**Proteome of human iPSC-derived stem cell islets (SC-islets) [1-425 of 4685]**

Human induced pluripotent stem cells were differentiated in vitro through a stepwise protocol into islet-like clusters containing stem cell-derived endocrine cells, including β-like and α-like cells. The material pools SC-islets from an insulin-expressing line and from a gene-edited line that produces no insulin. That second line models recessive insulin gene mutations that cause monogenic diabetes.

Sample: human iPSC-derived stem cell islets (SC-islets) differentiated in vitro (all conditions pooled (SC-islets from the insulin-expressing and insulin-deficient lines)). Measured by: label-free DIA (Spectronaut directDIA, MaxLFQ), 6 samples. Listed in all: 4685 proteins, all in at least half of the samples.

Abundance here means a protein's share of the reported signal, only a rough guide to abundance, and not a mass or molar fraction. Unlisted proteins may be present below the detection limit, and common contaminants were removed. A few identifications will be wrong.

- Chromogranin-A (CHGA)  38000 ppm
- Actin, cytoplasmic 1 (ACTB/ACTG1)  28000 ppm
- Histone H4 (H4C1)  27000 ppm
- Tubulin beta-4B chain (TUBB4B)  26000 ppm
- Pro-glucagon (GCG)  22000 ppm
- Histone H2A type 1-B/E (H2AC4/H2AC11/H2AC7/…)  21000 ppm
- Histone H2B type 1-O (H2BC17/H2BC3/H2BC21)  20000 ppm
- Keratin, type I cytoskeletal 19 (KRT19)  14000 ppm
- Keratin, type II cytoskeletal 8 (KRT8)  11000 ppm
- Peptidyl-prolyl cis-trans isomerase A (PPIA)  10000 ppm
- Heterogeneous nuclear ribonucleoproteins A2/B1 (HNRNPA2B1)  9300 ppm
- Histone H1.4 (H1-4)  7400 ppm
- Isoform of P0CG47, Polyubiquitin-B (UBB)  7400 ppm
- Cofilin-1 (CFL1)  7300 ppm
- Tubulin alpha-1B chain (TUBA1B/TUBA1C)  6400 ppm
- 10 kDa heat shock protein, mitochondrial (HSPE1)  6100 ppm
- 14-3-3 protein epsilon (YWHAE)  5900 ppm
- Histone H3.1 (H3C1/H3-3A/H3-4/…)  5900 ppm
- Heat shock protein HSP 90-beta (HSP90AB1)  5500 ppm
- Protein disulfide-isomerase A3 (PDIA3)  5100 ppm
- Heat shock cognate 71 kDa protein (HSPA8)  5000 ppm
- Protein disulfide-isomerase (P4HB)  5000 ppm
- Endoplasmin (HSP90B1)  4800 ppm
- 60 kDa heat shock protein, mitochondrial (HSPD1)  4800 ppm
- Secretogranin-2 (SCG2)  4800 ppm
- Nucleolin (NCL)  4800 ppm
- ATP synthase F(1) complex subunit beta, mitochondrial (ATP5F1B)  4200 ppm
- Tropomyosin alpha-4 chain (TPM4)  3700 ppm
- 14-3-3 protein zeta/delta (YWHAZ)  3700 ppm
- Keratin, type I cytoskeletal 18 (KRT18)  3600 ppm
- Peroxiredoxin-6 (PRDX6)  3500 ppm
- Stathmin (STMN1)  3500 ppm
- Glyceraldehyde-3-phosphate dehydrogenase (GAPDH)  3400 ppm
- High mobility group protein B1 (HMGB1)  3300 ppm
- Heterogeneous nuclear ribonucleoprotein D0 (HNRNPD)  3200 ppm
- Transgelin-2 (TAGLN2)  3200 ppm
- Calreticulin (CALR)  3100 ppm
- ProSAAS (PCSK1N)  3000 ppm
- Histone H1.5 (H1-5)  3000 ppm
- Elongation factor 1-alpha 1 (EEF1A1)  3000 ppm
- Heterogeneous nuclear ribonucleoprotein A1 (HNRNPA1)  3000 ppm
- Small ribosomal subunit protein eS25 (RPS25)  2900 ppm
- Annexin A5 (ANXA5)  2900 ppm
- Heterogeneous nuclear ribonucleoprotein H (HNRNPH1)  2900 ppm
- Anterior gradient protein 2 homolog (AGR2)  2800 ppm
- Apolipoprotein E (APOE)  2800 ppm
- Calmodulin-1 (CALM1/CALM2/CALM3)  2600 ppm
- Nucleophosmin (NPM1)  2600 ppm
- Alpha-enolase (ENO1)  2500 ppm
- Heterogeneous nuclear ribonucleoprotein K (HNRNPK)  2500 ppm
- Heat shock protein HSP 90-alpha (HSP90AA1)  2500 ppm
- Histone H2A type 2-B (H2AC21)  2500 ppm
- Endoplasmic reticulum chaperone BiP (HSPA5)  2300 ppm
- Tubulin beta chain (TUBB)  2300 ppm
- Creatine kinase B-type (CKB)  2200 ppm
- Triosephosphate isomerase (TPI1)  2200 ppm
- Stress-induced-phosphoprotein 1 (STIP1)  2200 ppm
- Peroxiredoxin-1 (PRDX1)  2200 ppm
- Acidic leucine-rich nuclear phosphoprotein 32 family member A (ANP32A)  2100 ppm
- Small ribosomal subunit protein eS19 (RPS19)  2100 ppm
- ATP synthase F(1) complex subunit alpha, mitochondrial (ATP5F1A)  2000 ppm
- ADP-ribosylation factor-like protein 3 (ARL3)  2000 ppm
- Glutathione S-transferase A1 (GSTA1)  2000 ppm
- Glutathione S-transferase P (GSTP1)  1900 ppm
- Far upstream element-binding protein 1 (FUBP1)  1900 ppm
- Pyruvate kinase PKM (PKM)  1800 ppm
- Cathepsin B (CTSB)  1800 ppm
- Prosaposin (PSAP)  1800 ppm
- Serine/arginine-rich splicing factor 3 (SRSF3)  1800 ppm
- Platelet-activating factor acetylhydrolase IB subunit alpha1 (PAFAH1B3)  1700 ppm
- Fatty acid-binding protein 5 (FABP5)  1700 ppm
- Peptidyl-prolyl cis-trans isomerase B (PPIB)  1700 ppm
- PEDS1-UBE2V1 readthrough, UBC core domain-containing protein (PEDS1-UBE2V1)  1700 ppm
- Acyl-CoA-binding protein (DBI)  1700 ppm
- Peroxiredoxin-2 (PRDX2)  1700 ppm
- Neuroendocrine protein 7B2 (SCG5)  1700 ppm
- Splicing factor, proline- and glutamine-rich (SFPQ)  1700 ppm
- Ubiquitin-conjugating enzyme E2 N (UBE2N)  1700 ppm
- Isoform of P06753, Tropomyosin alpha-3 chain (TPM3)  1600 ppm
- Myosin light polypeptide 6 (MYL6)  1600 ppm
- RNA-binding motif protein, X chromosome (RBMX)  1600 ppm
- Small ribosomal subunit protein eS4, X isoform (RPS4X)  1600 ppm
- Serine/arginine-rich splicing factor 1 (SRSF1)  1600 ppm
- Elongation factor 1-delta (EEF1D)  1600 ppm
- Eukaryotic translation initiation factor 5A-1 (EIF5A)  1600 ppm
- Serine/arginine-rich splicing factor 4 (SRSF4)  1600 ppm
- Spliceosome RNA helicase DDX39B (DDX39B)  1600 ppm
- Putative small nuclear ribonucleoprotein G-like protein 15 (SNRPGP15/SNRPG)  1500 ppm
- Calnexin (CANX)  1500 ppm
- Heat shock 70 kDa protein 1A (HSPA1A/HSPA1B)  1500 ppm
- Thioredoxin (TXN)  1500 ppm
- Carboxypeptidase E (CPE)  1500 ppm
- Vimentin (VIM)  1500 ppm
- Isocitrate dehydrogenase [NADP], mitochondrial (IDH2)  1400 ppm
- UV excision repair protein RAD23 homolog B (RAD23B)  1400 ppm
- Heterogeneous nuclear ribonucleoprotein M (HNRNPM)  1400 ppm
- Isoform of Q16555, Dihydropyrimidinase-related protein 2 (DPYSL2)  1400 ppm
- Large ribosomal subunit protein uL11 (RPL12)  1400 ppm
- Poly(rC)-binding protein 2 (PCBP2)  1400 ppm
- Protein SET (SET)  1400 ppm
- Secretagogin (SCGN)  1400 ppm
- Heterogeneous nuclear ribonucleoprotein A/B (HNRNPAB)  1400 ppm
- Myosin regulatory light chain 12B (MYL12B/MYL12A)  1400 ppm
- Isoform of P09455, FABP domain-containing protein (RBP1)  1400 ppm
- L-lactate dehydrogenase B chain (LDHB)  1300 ppm
- THO complex subunit 4 (ALYREF)  1300 ppm
- Heterogeneous nuclear ribonucleoprotein U (HNRNPU)  1300 ppm
- Small ribosomal subunit protein uS4 (RPS9)  1300 ppm
- Elongation factor 2 (EEF2)  1300 ppm
- Polyadenylate-binding protein 1 (PABPC1)  1300 ppm
- Actin, aortic smooth muscle (ACTA2)  1300 ppm
- Nuclear autoantigenic sperm protein (NASP)  1300 ppm
- D-3-phosphoglycerate dehydrogenase (PHGDH)  1300 ppm
- Protein disulfide-isomerase A6 (PDIA6)  1200 ppm
- Tubulin beta-3 chain (TUBB3)  1200 ppm
- Isocitrate dehydrogenase [NADP] cytoplasmic (IDH1)  1200 ppm
- Probable ATP-dependent RNA helicase DDX5 (DDX5)  1200 ppm
- High mobility group protein B2 (HMGB2)  1200 ppm
- Fructose-bisphosphate aldolase A (ALDOA)  1200 ppm
- Galectin-3 (LGALS3)  1200 ppm
- Protein S100-A6 (S100A6)  1200 ppm
- Cytochrome c oxidase subunit 5A, mitochondrial (COX5A)  1200 ppm
- 26S proteasome non-ATPase regulatory subunit 14 (PSMD14)  1200 ppm
- Profilin-1 (PFN1)  1200 ppm
- Isoform of Q15651, High mobility group nucleosome-binding domain-containing protein 3 (HMGN3)  1100 ppm
- Cytochrome c oxidase subunit 6B1 (COX6B1)  1100 ppm
- Cytoskeleton-associated protein 4 (CKAP4)  1100 ppm
- Lysosome-associated membrane glycoprotein 2 (LAMP2)  1100 ppm
- Protein S100-A11 (S100A11)  1100 ppm
- Heterogeneous nuclear ribonucleoprotein H3 (HNRNPH3)  1100 ppm
- Heterogeneous nuclear ribonucleoprotein L (HNRNPL)  1100 ppm
- Small ribosomal subunit protein uS10 (RPS20)  1100 ppm
- Lactoylglutathione lyase (GLO1)  1100 ppm
- Ras GTPase-activating protein-binding protein 2 (G3BP2)  1100 ppm
- Translationally-controlled tumor protein (TPT1)  1100 ppm
- Endoplasmic reticulum resident protein 29 (ERP29)  1100 ppm
- N-acetylglucosamine-6-sulfatase (GNS)  1100 ppm
- Interleukin enhancer-binding factor 3 (ILF3)  1000 ppm
- Parkinson disease protein 7 (PARK7)  1000 ppm
- Far upstream element-binding protein 2 (KHSRP)  1000 ppm
- Platelet-activating factor acetylhydrolase IB subunit alpha2 (PAFAH1B2)  1000 ppm
- Reticulocalbin-1 (RCN1)  1000 ppm
- Nuclear transport factor 2 (NUTF2)  1000 ppm
- Tubulin-specific chaperone A (TBCA)  1000 ppm
- Hypoxia up-regulated protein 1 (HYOU1)  1000 ppm
- Thioredoxin-dependent peroxide reductase, mitochondrial (PRDX3)  1000 ppm
- Small ribosomal subunit protein uS13 (RPS18)  1000 ppm
- GTP-binding nuclear protein Ran (RAN)  1000 ppm
- Core histone macro-H2A.1 (MACROH2A1)  1000 ppm
- Radixin (RDX)  990 ppm
- Lamin-B1 (LMNB1)  980 ppm
- Acidic leucine-rich nuclear phosphoprotein 32 family member B (ANP32B)  980 ppm
- Serine/arginine-rich splicing factor 7 (SRSF7)  970 ppm
- Malate dehydrogenase, mitochondrial (MDH2)  970 ppm
- Matrin-3 (MATR3)  970 ppm
- Acid ceramidase (ASAH1)  960 ppm
- Serine/arginine-rich splicing factor 2 (SRSF2)  960 ppm
- Aldehyde dehydrogenase 1A1 (ALDH1A1)  960 ppm
- Barrier-to-autointegration factor (BANF1)  950 ppm
- Nucleoside diphosphate kinase B (NME2)  940 ppm
- Thioredoxin domain-containing protein 12 (TXNDC12)  940 ppm
- Rab GDP dissociation inhibitor beta (GDI2)  920 ppm
- Spectrin alpha chain, non-erythrocytic 1 (SPTAN1)  920 ppm
- Annexin A3 (ANXA3)  920 ppm
- Ras-related protein Rab-11B (RAB11B)  910 ppm
- Tubulin beta-2A chain (TUBB2A)  910 ppm
- Clusterin (CLU)  910 ppm
- Ribosomal biogenesis protein LAS1L (LAS1L)  910 ppm
- Ubiquitin carboxyl-terminal hydrolase isozyme L1 (UCHL1)  900 ppm
- ADP/ATP translocase 2 (SLC25A5)  890 ppm
- Ras GTPase-activating protein-binding protein 1 (G3BP1)  890 ppm
- Dihydropyrimidinase-related protein 3 (DPYSL3)  880 ppm
- Histone H2B type 1-K (H2BC12/H2BC12L)  880 ppm
- Serine/arginine-rich splicing factor 6 (SRSF6)  880 ppm
- Heterogeneous nuclear ribonucleoprotein A3 (HNRNPA3)  880 ppm
- RPS10-NUDT3 readthrough, Nudix hydrolase domain-containing protein (RPS10-NUDT3)  870 ppm
- Large ribosomal subunit protein uL15 (RPL27A)  870 ppm
- Alpha-actinin-1 (ACTN1)  850 ppm
- Peroxiredoxin-5, mitochondrial (PRDX5)  850 ppm
- Annexin A2 (ANXA2)  840 ppm
- 26S proteasome regulatory subunit 4 (PSMC1)  840 ppm
- Phosphoglycerate kinase 1 (PGK1)  840 ppm
- Large ribosomal subunit protein uL2 (RPL8)  840 ppm
- GTP:AMP phosphotransferase AK3, mitochondrial (AK3)  830 ppm
- ADP-ribosylation factor 4 (ARF4)  820 ppm
- Cathepsin D (CTSD)  820 ppm
- Vinculin (VCL)  820 ppm
- Cystatin-B (CSTB)  820 ppm
- Heterogeneous nuclear ribonucleoproteins C1/C2 (HNRNPC)  810 ppm
- Peptidyl-prolyl cis-trans isomerase NIMA-interacting 1 (PIN1)  810 ppm
- F-actin-capping protein subunit alpha-2 (CAPZA2)  810 ppm
- Adenosylhomocysteinase (AHCY)  810 ppm
- U6 snRNA-associated Sm-like protein LSm3 (LSM3)  800 ppm
- Prelamin-A/C (LMNA)  800 ppm
- Chloride intracellular channel protein 1 (CLIC1)  790 ppm
- Peptidyl-prolyl cis-trans isomerase FKBP3 (FKBP3)  790 ppm
- Adenosine 5'-monophosphoramidase HINT1 (HINT1)  790 ppm
- Collagen alpha-1(II) chain (COL2A1)  790 ppm
- Y-box-binding protein 1 (YBX1)  780 ppm
- Large ribosomal subunit protein uL24 (RPL26)  780 ppm
- Annexin A6 (ANXA6)  780 ppm
- Proteasome activator complex subunit 1 (PSME1)  780 ppm
- Nucleosome assembly protein 1-like 4 (NAP1L4)  780 ppm
- Dipeptidyl peptidase 1 (CTSC)  780 ppm
- Membrane-associated progesterone receptor component 1 (PGRMC1)  780 ppm
- Probable serine carboxypeptidase CPVL (CPVL)  770 ppm
- Isoform of P42166, Lamina-associated polypeptide 2, isoforms beta/gamma (TMPO)  770 ppm
- KH domain-containing, RNA-binding, signal transduction-associated protein 1 (KHDRBS1)  770 ppm
- High mobility group protein HMG-I/HMG-Y (HMGA1)  770 ppm
- MARCKS-related protein (MARCKSL1)  760 ppm
- Serine/arginine-rich splicing factor 11 (SRSF11)  760 ppm
- RNA-binding protein 8A (RBM8A)  750 ppm
- TATA-binding protein-associated factor 2N (TAF15)  740 ppm
- Large ribosomal subunit protein uL3 (RPL3)  740 ppm
- Transcription factor BTF3 homolog 4 (BTF3L4)  740 ppm
- Annexin A1 (ANXA1)  740 ppm
- Prohibitin 1 (PHB1)  730 ppm
- Alpha-actinin-4 (ACTN4)  730 ppm
- SAP domain-containing ribonucleoprotein (SARNP)  730 ppm
- Adenylate kinase isoenzyme 1 (AK1)  730 ppm
- Myristoylated alanine-rich C-kinase substrate (MARCKS)  730 ppm
- Small ribosomal subunit protein uS8 (RPS15A)  720 ppm
- Stress-70 protein, mitochondrial (HSPA9)  720 ppm
- Hsc70-interacting protein (ST13)  720 ppm
- Probable ATP-dependent RNA helicase DDX17 (DDX17)  710 ppm
- Phosphatidylethanolamine-binding protein 1 (PEBP1)  710 ppm
- Poly(rC)-binding protein 1 (PCBP1)  710 ppm
- U2 small nuclear ribonucleoprotein A' (SNRPA1)  710 ppm
- T-complex protein 1 subunit beta (CCT2)  690 ppm
- CD99 antigen (CD99)  690 ppm
- Phosphoglycerate mutase 1 (PGAM1)  690 ppm
- Translocon-associated protein subunit alpha (SSR1)  690 ppm
- Transcription intermediary factor 1-beta (TRIM28)  690 ppm
- Glucosidase 2 subunit beta (PRKCSH)  690 ppm
- Isoform of P09493, Tropomyosin 1 (Alpha), isoform CRA_m (TPM1)  690 ppm
- 26S proteasome regulatory subunit 6B (PSMC4)  680 ppm
- Importin subunit beta-1 (KPNB1)  680 ppm
- Small ribosomal subunit protein uS3 (RPS3)  680 ppm
- Calpain small subunit 1 (CAPNS1)  680 ppm
- Histone-binding protein RBBP7 (RBBP7)  680 ppm
- Alpha-2-macroglobulin receptor-associated protein (LRPAP1)  680 ppm
- Histone H1.0 (H1-0)  670 ppm
- Eukaryotic translation initiation factor 4B (EIF4B)  670 ppm
- Pterin-4-alpha-carbinolamine dehydratase (PCBD1)  670 ppm
- Ubiquitin thioesterase OTUB1 (OTUB1)  670 ppm
- Heterogeneous nuclear ribonucleoprotein R (HNRNPR)  670 ppm
- PDZ and LIM domain protein 1 (PDLIM1)  660 ppm
- Large ribosomal subunit protein P2 (RPLP2)  660 ppm
- Isoform of P55769, Ribonucloprotein (SNU13)  660 ppm
- Large ribosomal subunit protein eL6 (RPL6)  650 ppm
- U1 small nuclear ribonucleoprotein 70 kDa (SNRNP70)  650 ppm
- Amino acid transporter heavy chain SLC3A2 (SLC3A2)  650 ppm
- Elongation factor 1-gamma (EEF1G)  640 ppm
- 6-phosphogluconate dehydrogenase, decarboxylating (PGD)  640 ppm
- Prothymosin alpha (PTMA)  640 ppm
- Calretinin (CALB2)  630 ppm
- Catenin alpha-1 (CTNNA1)  630 ppm
- Eukaryotic initiation factor 4A-I (EIF4A1)  630 ppm
- Parathymosin (PTMS)  620 ppm
- Small ribosomal subunit protein eS21 (RPS21)  620 ppm
- Guanine nucleotide-binding protein G(I)/G(S)/G(O) subunit gamma-5 (GNG5)  620 ppm
- UMP-CMP kinase (CMPK1)  620 ppm
- Microtubule-associated protein 1 light chain 3 beta 2 (MAP1LC3B2/MAP1LC3B)  610 ppm
- Small ribosomal subunit protein uS11 (RPS14)  610 ppm
- Proliferating cell nuclear antigen (PCNA)  610 ppm
- Elongation factor 1-beta (EEF1B2)  600 ppm
- cAMP-regulated phosphoprotein 19 (ARPP19)  600 ppm
- Proteasome subunit alpha type-5 (PSMA5)  600 ppm
- Nucleobindin-1 (NUCB1)  600 ppm
- X-ray repair cross-complementing protein 6 (XRCC6)  600 ppm
- Hepatoma-derived growth factor (HDGF)  590 ppm
- DnaJ homolog subfamily A member 1 (DNAJA1)  590 ppm
- Large ribosomal subunit protein eL31 (RPL31)  590 ppm
- Transitional endoplasmic reticulum ATPase (VCP)  590 ppm
- RNA-binding protein 4 (RBM4)  580 ppm
- Glutathione S-transferase omega-1 (GSTO1)  580 ppm
- Gamma-glutamyl hydrolase (GGH)  580 ppm
- Myosin-9 (MYH9)  580 ppm
- Aldehyde dehydrogenase, mitochondrial (ALDH2)  580 ppm
- Thymosin beta-10 (TMSB10)  580 ppm
- RNA transcription, translation and transport factor protein (RTRAF)  580 ppm
- Signal recognition particle 9 kDa protein (SRP9)  570 ppm
- Large ribosomal subunit protein uL10 (RPLP0)  570 ppm
- 5'-3' exonuclease PLD3 (PLD3)  570 ppm
- UDP-glucose 6-dehydrogenase (UGDH)  560 ppm
- Acyl-protein thioesterase 2 (LYPLA2)  560 ppm
- Calcium-regulated heat-stable protein 1 (CARHSP1)  560 ppm
- Transmembrane emp24 domain-containing protein 9 (TMED9)  560 ppm
- Aspartate aminotransferase, mitochondrial (GOT2)  550 ppm
- RNA-binding protein EWS (EWSR1)  550 ppm
- Thioredoxin domain-containing protein 17 (TXNDC17)  550 ppm
- Mitochondrial import receptor subunit TOM20 homolog (TOMM20)  550 ppm
- Basigin (BSG)  550 ppm
- Enhancer of rudimentary homolog (ERH)  550 ppm
- Protein disulfide-isomerase A4 (PDIA4)  540 ppm
- Lysosomal alpha-mannosidase (MAN2B1)  540 ppm
- Lamin-B2 (LMNB2)  540 ppm
- Superoxide dismutase [Cu-Zn] (SOD1)  540 ppm
- D-dopachrome decarboxylase (DDT)  540 ppm
- X-ray repair cross-complementing protein 5 (XRCC5)  540 ppm
- Filamin-A (FLNA)  530 ppm
- Fumarate hydratase, mitochondrial (FH)  530 ppm
- Heterogeneous nuclear ribonucleoprotein D-like (HNRNPDL)  530 ppm
- Histone-binding protein RBBP4 (RBBP4)  530 ppm
- Cytochrome b5 (CYB5A)  530 ppm
- Splicing factor 3B subunit 2 (SF3B2)  530 ppm
- Polypyrimidine tract-binding protein 1 (PTBP1)  530 ppm
- T-complex protein 1 subunit theta (CCT8)  520 ppm
- Pyridoxal phosphate homeostasis protein (PLPBP)  520 ppm
- Dihydropteridine reductase (QDPR)  520 ppm
- U6 snRNA-associated Sm-like protein LSm8 (LSM8)  520 ppm
- Ubiquitin-like modifier-activating enzyme 1 (UBA1)  520 ppm
- Cytochrome c oxidase subunit 4 isoform 1, mitochondrial (COX4I1)  520 ppm
- Vesicle-associated membrane protein-associated protein A (VAPA)  510 ppm
- Secretogranin-1 (CHGB)  510 ppm
- Epoxide hydrolase 1 (EPHX1)  510 ppm
- Proliferation-associated protein 2G4 (PA2G4)  510 ppm
- Drebrin (DBN1)  510 ppm
- Isoform of O00571, RNA helicase (DDX3X)  510 ppm
- Adenylate kinase 2, mitochondrial (AK2)  510 ppm
- Gastrin (GAST)  510 ppm
- Hydroxyacylglutathione hydrolase, mitochondrial (HAGH)  500 ppm
- Glutathione S-transferase Mu 2 (GSTM2)  500 ppm
- Vesicular integral-membrane protein VIP36 (LMAN2)  500 ppm
- DNA-dependent protein kinase catalytic subunit (PRKDC)  500 ppm
- Cytochrome c oxidase subunit 6C (COX6C)  490 ppm
- Bcl-2-like protein 2 (BCL2L2)  490 ppm
- NSFL1 cofactor p47 (NSFL1C)  490 ppm
- RNA-splicing ligase RtcB homolog (RTCB)  480 ppm
- Aromatic-L-amino-acid decarboxylase (DDC)  480 ppm
- Serine/threonine-protein phosphatase 2A 65 kDa regulatory subunit A alpha isoform (PPP2R1A)  480 ppm
- Cell adhesion molecule 4 (CADM4)  480 ppm
- Ran-specific GTPase-activating protein (RANBP1)  480 ppm
- Actin-related protein 2/3 complex subunit 5 (ARPC5)  480 ppm
- Lysosomal alpha-glucosidase (GAA)  480 ppm
- Large ribosomal subunit protein eL13 (RPL13)  480 ppm
- Dynactin subunit 2 (DCTN2)  470 ppm
- Ezrin (EZR)  470 ppm
- Heterogeneous nuclear ribonucleoprotein Q (SYNCRIP)  470 ppm
- Treacle protein (TCOF1)  470 ppm
- Putative hydrolase DDAH2 (DDAH2)  470 ppm
- Grancalcin (GCA)  470 ppm
- Malate dehydrogenase, cytoplasmic (MDH1)  460 ppm
- Galectin-3-binding protein (LGALS3BP)  460 ppm
- Protein canopy homolog 2 (CNPY2)  460 ppm
- 14-3-3 protein theta (YWHAQ)  460 ppm
- Ubiquitin-conjugating enzyme E2 K (UBE2K)  460 ppm
- Transcription and mRNA export factor ENY2 (ENY2)  460 ppm
- Tubulin beta-6 chain (TUBB6)  460 ppm
- Large ribosomal subunit protein eL15 (RPL15)  460 ppm
- Small ribosomal subunit protein uS17 (RPS11)  460 ppm
- Large ribosomal subunit protein eL22 (RPL22)  450 ppm
- Far upstream element-binding protein 3 (FUBP3)  450 ppm
- Cullin-3 (CUL3)  450 ppm
- Sorcin (SRI)  450 ppm
- Small ribosomal subunit protein uS15 (RPS13)  450 ppm
- SH3 domain-binding glutamic acid-rich-like protein 3 (SH3BGRL3)  450 ppm
- Thymosin beta-4 (TMSB4X)  450 ppm
- ATP-dependent RNA helicase A (DHX9)  450 ppm
- Alpha-(1,6)-fucosyltransferase (FUT8)  450 ppm
- Sterol carrier protein 2 (SCP2)  440 ppm
- RNA-binding protein 3 (RBM3)  440 ppm
- Beta-adrenergic receptor kinase 1 (GRK2)  440 ppm
- Filamin-B (FLNB)  440 ppm
- 116 kDa U5 small nuclear ribonucleoprotein component (EFTUD2)  440 ppm
- Bcl-2-associated transcription factor 1 (BCLAF1)  440 ppm
- Signal recognition particle 14 kDa protein (SRP14)  440 ppm
- Non-POU domain-containing octamer-binding protein (NONO)  440 ppm
- LIM and SH3 domain protein 1 (LASP1)  440 ppm
- Vesicle-fusing ATPase (NSF)  440 ppm
- Reticulocalbin-2 (RCN2)  430 ppm
- 6-phosphogluconolactonase (PGLS)  430 ppm
- U1 small nuclear ribonucleoprotein A (SNRPA)  430 ppm
- Large ribosomal subunit protein uL1 (RPL10A)  430 ppm
- 14-3-3 protein gamma (YWHAG)  430 ppm
- Protein FAM98B (FAM98B)  430 ppm
- Large ribosomal subunit protein uL16 (RPL10)  430 ppm
- Eukaryotic translation initiation factor 4H (EIF4H)  430 ppm
- Small ribosomal subunit protein eS7 (RPS7)  430 ppm
- F-actin-capping protein subunit alpha-1 (CAPZA1)  430 ppm
- Thioredoxin-like protein 1 (TXNL1)  430 ppm
- Cytochrome c oxidase subunit 2 (MT-CO2)  430 ppm
- Protein S100-A10 (S100A10)  430 ppm
- Lupus La protein (SSB)  430 ppm
- Annexin A4 (ANXA4)  420 ppm
- ATP synthase peripheral stalk subunit d, mitochondrial (ATP5PD)  420 ppm
- Protein DEK (DEK)  420 ppm
- Membrane-associated progesterone receptor component 2 (PGRMC2)  420 ppm
- Calponin-3 (CNN3)  420 ppm
- Large ribosomal subunit protein eL33 (RPL35A)  420 ppm
- Ras-related protein Rab-7a (RAB7A)  420 ppm
- Large ribosomal subunit protein uL30 (RPL7)  410 ppm
- Cholecystokinin (CCK)  410 ppm
- SRA stem-loop-interacting RNA-binding protein, mitochondrial (SLIRP)  410 ppm
- Rho GDP-dissociation inhibitor 1 (ARHGDIA)  410 ppm
- 28 kDa heat- and acid-stable phosphoprotein (PDAP1)  410 ppm
- Vesicle-associated membrane protein-associated protein B/C (VAPB)  410 ppm
- Glyoxylate reductase/hydroxypyruvate reductase (GRHPR)  410 ppm
- Na(+)/H(+) exchange regulatory cofactor NHE-RF1 (NHERF1)  410 ppm
- Non-selective voltage-gated ion channel VDAC2 (VDAC2)  410 ppm
- Golgin subfamily B member 1 (GOLGB1)  400 ppm
- Serine hydroxymethyltransferase, mitochondrial (SHMT2)  400 ppm
- Small ribosomal subunit protein uS2 (RPSA)  400 ppm
- Large ribosomal subunit protein eL19 (RPL19)  400 ppm
- Sorbitol dehydrogenase (SORD)  400 ppm
- Microtubule-associated protein RP/EB family member 1 (MAPRE1)  400 ppm
- Splicing factor 3A subunit 1 (SF3A1)  400 ppm
- Ferritin heavy chain (FTH1)  400 ppm
- Protein phosphatase 1 regulatory subunit 1A (PPP1R1A)  400 ppm
- Histone H2A.Z (H2AZ1/H2AZ2)  400 ppm
- Flap endonuclease 1 (FEN1)  400 ppm
- Small ribosomal subunit protein eS1 (RPS3A)  400 ppm
- Carbonyl reductase [NADPH] 1 (CBR1)  400 ppm
- CD63 antigen (CD63)  390 ppm
- Clathrin heavy chain 1 (CLTC)  390 ppm
- V-type proton ATPase subunit E 1 (ATP6V1E1)  390 ppm
- Tropomyosin beta chain (TPM2)  390 ppm
- Prohibitin-2 (PHB2)  390 ppm
- Perilipin-3 (PLIN3)  390 ppm
- Thiosulfate:glutathione sulfurtransferase (TSTD1)  390 ppm
- Clathrin light chain A (CLTA)  390 ppm
- SERPINE1 mRNA-binding protein 1 (SERBP1)  380 ppm
- Ras-related protein Rap-1b (RAP1B/RAP1A)  380 ppm
- MICOS complex subunit MIC60 (IMMT)  380 ppm
- Splicing factor U2AF 35 kDa subunit (U2AF1)  380 ppm

Secretory granule proteins rank near the top, including chromogranin-A, pro-glucagon, secretogranin-2 and ProSAAS, as expected for endocrine cells that store peptide hormones in dense-core granules. Keratins 19, 8 and 18 are also prominent, consistent with the ductal or progenitor-like non-endocrine cells that commonly arise in SC-islet differentiations. Because part of the material comes from an insulin-null line, insulin levels here do not represent a normal SC-islet. The replicates are repeated differentiations of iPSC lines, not samples from separate individuals.